Title: col-122 (COLlagen) in Caenorhabditis elegans

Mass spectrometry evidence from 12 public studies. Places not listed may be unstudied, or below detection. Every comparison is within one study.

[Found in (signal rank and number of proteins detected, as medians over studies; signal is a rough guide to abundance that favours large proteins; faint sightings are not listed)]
* young adult: rank 1600 of 5400 (1 study)
* whole body: rank 1800 of 5100 (4 studies, 900 to 2100)
* whole organism: rank 2700 of 5100 (3 studies, 1700 to 2700)
* whole animal: rank 2900 of 5500 (2 studies, 2500 to 3300)

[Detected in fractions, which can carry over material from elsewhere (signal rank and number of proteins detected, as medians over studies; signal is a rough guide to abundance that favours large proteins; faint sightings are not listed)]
* whole animal, insoluble fraction: rank 1200 of 3900 (1 study)

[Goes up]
* adult day 5 vs adult day 1, in single whole adult Caenorhabditis elegans worms: quantified only in Day 5 (n=11)
* day 6 vs day 0, wild type, in insoluble protein aggregates from Caenorhabditis elegans: 4.6x (n=3)
* day 15 vs day 1 of adulthood, wild type, in whole adult C. elegans worms: 2.6x (n=4)

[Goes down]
* adult day 10 vs adult day 5, in single whole adult Caenorhabditis elegans worms: 1.6x (n=10)
* daf-2(e1370) vs wild type, both at day 15 of adulthood, in whole adult C. elegans worms: 14x (n=4)
* metformin (100 mM) vs untreated, in wild-type worms, in whole wild-type Caenorhabditis elegans worms grown on E. coli: 2.3x (n=3)
* cisplatin (300 ug/ml, 6 h) vs untreated, in 1-day-old adult Caenorhabditis elegans wild-type worms: 1.5x (n=4)
* cisplatin (300 ug/ml, 6 h) vs untreated, in sek-1 mutants, in 1-day-old adult Caenorhabditis elegans sek-1 mutant worms: 2x (n=4)